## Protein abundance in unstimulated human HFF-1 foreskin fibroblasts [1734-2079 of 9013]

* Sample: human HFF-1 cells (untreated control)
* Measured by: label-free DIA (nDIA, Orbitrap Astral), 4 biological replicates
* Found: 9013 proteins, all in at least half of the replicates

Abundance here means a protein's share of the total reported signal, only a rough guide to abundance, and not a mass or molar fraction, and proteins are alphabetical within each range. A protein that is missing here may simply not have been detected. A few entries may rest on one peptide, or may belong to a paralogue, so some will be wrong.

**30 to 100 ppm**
* AAMDC
* AARSD1
* ABCD3
* ACAD9
* ACBD3
* ACIN1
* ACOT13
* ACOT9
* ACSL4
* ACSL6
* ACTL6A
* ADD3
* ADI1
* ADPRS
* AGPAT3
* AGPS
* ALDH1B1
* ANXA3
* AP2A2
* APPL2
* ARHGAP18
* ARHGEF2
* ARL2
* ARMT1
* ARPP19
* ATG3
* ATP6V1F
* ATXN2L
* BNIP1
* BYSL
* C11orf97
* C1orf198
* CASK
* CAVIN2
* CCDC171
* CCDC47
* CCN1
* CD2AP
* CD2BP2
* CD46
* CD82
* CDH11
* CDIPT
* CDK9
* CEP170
* CHD3
* CHMP2A
* CHP1
* CKB
* CLASP1
* CLDN11
* CLNS1A
* CLPTM1L
* CMAS
* CMBL
* CMC1
* CMTM3
* CNN1
* COL1A2
* COPS2
* COPS5
* COX6A1
* COX7A2
* CPSF3
* CTNNBL1
* CTPS2
* CYP51A1
* DAP
* DARS2
* DCXR
* DDX21
* DDX23
* DDX27
* DDX46
* DHRS4
* DLAT
* DNAJB1
* DNAJC10
* DNAJC9
* DPP4
* DPYSL5
* DRG2
* DUSP3
* ECI2
* EDC4
* EIF2B3
* EIF2B4
* EMC1
* ERBB4
* ERMP1
* EXOC2
* EXOC3
* EXOC4
* EXOC7
* FADS2
* FAH
* FAHD2A
* FAR1
* FARP1
* FBLN1
* FBLN2
* FBLN5
* FDX1
* FER1L4
* FHL3
* FKBP7
* FLYWCH1
* FTSJ3
* FUBP3
* GAA
* GAPVD1
* GBF1
* GBP1
* GFPT2
* GGCT
* GIGYF2
* GLIPR2
* GNAQ
* GNL1
* GNPNAT1
* GOLGA2
* GOLT1B
* GOPC
* GPC1
* GTPBP4
* HEATR1
* HEXA
* HK2
* HLA-B
* HLA-C
* HMGA2
* HMGCS1
* HSPA4L
* HSPG2
* IARS2
* IDH3A
* IFI16
* IGBP1
* IGF2R
* IL16
* IMP4
* IPO4
* ISLR
* ITSN1
* KLC4
* KPNA2
* KRTCAP2
* KYAT3
* LAMB2
* LAMTOR1
* LAMTOR4
* LETM1
* LIPA
* LMCD1
* LONP1
* LPCAT3
* LRRC57
* LRRFIP2
* LSM12
* LSM7
* LZIC
* MACF1
* MAN2C1
* MANF
* MAPK8IP3
* MAVS
* MCM4
* MCOLN3
* MCRIP1
* METAP1
* METTL13
* METTL26
* MFSD10
* MINPP1
* MIX23
* MMP24OS
* MOV10
* MPDU1
* MRE11
* MRPL19
* MRPL21
* MRPL22
* MRPL23
* MRPL3
* MRPL43
* MRPL47
* MRPS2
* MRPS7
* MTA2
* MTCH1
* NAA15
* NAPG
* NAPRT
* NCBP1
* NDRG3
* NDUFA12
* NDUFB3
* NDUFC2
* NDUFS4
* NFS1
* NFU1
* NIPSNAP2
* NIPSNAP3A
* NIT2
* NOLC1
* NOP16
* NPTN
* NRBP1
* NSUN2
* NT5C2
* NTPCR
* NUMB
* NUP133
* NUP153
* NUP155
* NUP85
* NUP98
* OPA1
* OSBP
* OSGEP
* OTULINL
* PCYT1B
* PDCD6
* PDE12
* PEX11B
* PHF5A
* PHPT1
* PICALM
* PITRM1
* PLCB3
* PLCH1
* PLEKHM2
* PML
* PMPCB
* PNPT1
* POLA1
* POLR1D
* PPAT
* PPCS
* PPFIBP1
* PPP1R11
* PPP1R9A
* PPP2R5C
* PPP4C
* PPP4R1
* PRAF2
* PRKAG1
* PRNP
* PSAP
* PSMB9
* PSMF1
* PSMG1
* PXN
* PYHIN1
* RAB5B
* RAB8B
* RAB9A
* RALA
* RANBP3
* RAP1A
* RASSF5
* RBBP4
* RBM10
* RBM42
* RELA
* RER1
* RHOC
* RHOG
* RP2
* RPA3
* RPF2
* RPS4Y1
* RRM1
* RRP12
* RRS1
* RUFY1
* SAE1
* SAFB
* SAMM50
* SDC1
* SDF4
* SEC62
* SEC63
* SH3KBP1
* SIGMAR1
* SKIC8
* SLC25A22
* SLC67A1
* SMARCC1
* SMC4
* SMCHD1
* SNAP23
* SNAP29
* SNW1
* SNX17
* SORBS3
* SQSTM1
* STUB1
* STX4
* SUCLG2
* SUPT4H1
* SYNGR1
* SYNGR2
* SYPL1
* TBL2
* TFAM
* TGFB1I1
* TIA1
* TIMM50
* TIMP1
* TJP2
* TKTL2
* TM9SF2
* TMED4
* TMEM258
* TMEM263
* TOMM7
* TOR1AIP2
* TP53BP1
* TRIOBP
* TRIP6
* TSG101
* UBA5
* UBA6
* UBE2O
* UBE2R2
* UBLCP1
* UBQLN1
* UBQLN4
* UFC1
* UNC45A
* UQCC2
* UROD
* USP39
* VASN
* VPS16
* VPS29
* WASF2
* WASL
* WDR77
* XPO7
* YAP1
* YIPF5
* YTHDF3
* ZC3HAV1
* ZPR1